# yitL (Uncharacterized protein YitL), Bacillus subtilis [O06747]

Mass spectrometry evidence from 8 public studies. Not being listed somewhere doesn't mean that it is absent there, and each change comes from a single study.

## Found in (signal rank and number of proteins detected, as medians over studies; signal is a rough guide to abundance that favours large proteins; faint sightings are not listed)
- spores and germinating cells  #340 of 1500 (1 study)
- spores  #500 of 1300 (1 study)
- cultured cells  #750 of 1700 (5 studies, 620 to 980)
- pellicle biofilm  #1200 of 2500 (1 study)

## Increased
- ymcA deletion vs wild type, before heat shock, in Bacillus subtilis cultures grown in LB medium at 37 °C: 2.3× (n=3)
- ymcA deletion vs wild type, 60 min after shift to 54 °C, in Bacillus subtilis cultures grown in LB medium at 37 °C: 2.7× (n=3)
- ymcA deletion vs wild type, late exponential phase, in Bacillus subtilis 168 cells grown in LB: 2.6× (n=4)
- ymcA deletion vs (p)ppGpp0 parent, late exponential phase, in Bacillus subtilis 168 cells grown in LB: 3.3× (n=4)

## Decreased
- 60 min at 54 °C vs before heat shock, wild type, in Bacillus subtilis cultures grown in LB medium at 37 °C: 2× (n=3)
- 60 min at 54 °C vs before heat shock, ymcA deletion, in Bacillus subtilis cultures grown in LB medium at 37 °C: 1.8× (n=3)